# Sus scrofa Synthesis of cytochrome C oxidase 1 (SCO1)

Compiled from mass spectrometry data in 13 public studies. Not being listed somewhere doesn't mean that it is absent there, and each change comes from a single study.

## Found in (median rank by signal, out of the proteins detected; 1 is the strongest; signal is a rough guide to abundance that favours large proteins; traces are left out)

kidney; no. 1000 of 3300 (1 study)
liver; no. 1500 of 5600 (1 study)
distal colon; no. 1100 of 3200 (1 study)
heart left ventricle; no. 1200 of 3500 (1 study)
pancreatic ductal organoids; no. 2000 of 8300 (1 study)
IPEC-J2 cells (Sus scrofa with Salmonella enterica); no. 1000 of 2100 (1 study)
cecum; no. 1400 of 3500 (1 study)
longissimus dorsi muscle; no. 1800 of 5100 (1 study)
lung; no. 2000 of 4600 (1 study)
proximal colon; no. 1900 of 3500 (1 study)
duodenum; no. 2000 of 3500 (1 study)
left atrium; no. 2600 of 5200 (1 study)
left ventricle; no. 2600 of 5000 (1 study)
right atrium; no. 2800 of 5200 (1 study)
right ventricle; no. 2700 of 5000 (1 study)
pancreas; no. 3300 of 6500 (2 studies, 3000 to 3600)
caudate nucleus; no. 3000 of 5100 (1 study)
cerebral cortex; no. 3100 of 4600 (1 study)
lung; no. 4200 of 6100 (1 study)

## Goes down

longissimus dorsi muscle of large-body Lijiang pigs; 6 months vs 0 months old, large-body Lijiang pigs: 1.8-fold (n=3)